## Arabidopsis thaliana CPFTSY Cell division protein FtsY homolog, chloroplastic

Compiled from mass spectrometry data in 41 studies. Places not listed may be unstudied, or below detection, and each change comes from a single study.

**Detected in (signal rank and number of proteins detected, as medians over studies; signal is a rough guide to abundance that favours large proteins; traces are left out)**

shoot	#1400 of 4400 (5 studies, 920 to 2000)
seedling	#1500 of 4800 (14 studies, middle half 1200 to 1800)
rosette	#1300 of 3100 (4 studies, 710 to 2200)
leaf	#1300 of 2800 (11 studies, middle half 1100 to 1600)
seedling (Arabidopsis thaliana with Actinacidiphila cocklensis)	#1300 of 2400 (1 study)
seedling (Arabidopsis thaliana with Actinacidiphila bryophytorum)	#1300 of 2400 (1 study)
whole plant	#2000 of 4600 (5 studies, 1400 to 4100)
seed	#2900 of 7800 (1 study)
root	#2700 of 5500 (2 studies, 2400 to 3100)

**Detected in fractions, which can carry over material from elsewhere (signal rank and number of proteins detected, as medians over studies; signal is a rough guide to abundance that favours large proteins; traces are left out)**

leaf nuclei, nuclear extract	#430 of 1600 (1 study)
chloroplasts	#680 of 3700 (1 study)

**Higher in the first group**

48 h white light vs 0 h (etiolated) [whole seedlings of Arabidopsis thaliana Col-0 grown 3 days in the dark]: 2.4× (n=3)
72 h white light vs 0 h (etiolated) [whole seedlings of Arabidopsis thaliana Col-0 grown 3 days in the dark]: 1.9× (n=3)
96 h white light vs 0 h (etiolated) [whole seedlings of Arabidopsis thaliana Col-0 grown 3 days in the dark]: 2.3× (n=3)
bpg2-2 mutant vs wild type [3-day-old Arabidopsis thaliana seedlings]: 2.5× (n=3)

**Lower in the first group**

150 mM NaCl for 2 days vs untreated, in Col-0 [seedlings of Arabidopsis thaliana Col-0]: 1.6× (n=3)
lincomycin vs untreated, in Col-0 [6-day-old Arabidopsis thaliana Col-0 seedlings]: 9.5× (n=3)
lincomycin vs untreated, in gun1-102 mutant [6-day-old Arabidopsis thaliana gun1-102 mutant seedlings]: 4× (n=3)
var1-1 mutant vs wild type, under cold stress at 12 °C [whole Arabidopsis thaliana plants]: 2.1× (n=3)
48 h phosphate resupply vs continued phosphate starvation [shoots of Arabidopsis thaliana seedlings]: 1.7× (n=4)
carbon starvation vs control with carbon [Arabidopsis thaliana Col-0 plants]: 4.9× (n=4)
nitrogen starvation vs control with nitrogen, in atg5 knockout [Arabidopsis thaliana plants]: 2.2× (n=4)
nitrogen starvation vs control with nitrogen, in atg7 knockout [Arabidopsis thaliana plants]: 3.2× (n=4)
nitrogen starvation vs control with nitrogen, in atg8 nine-gene mutant [Arabidopsis thaliana plants]: 2.8× (n=4)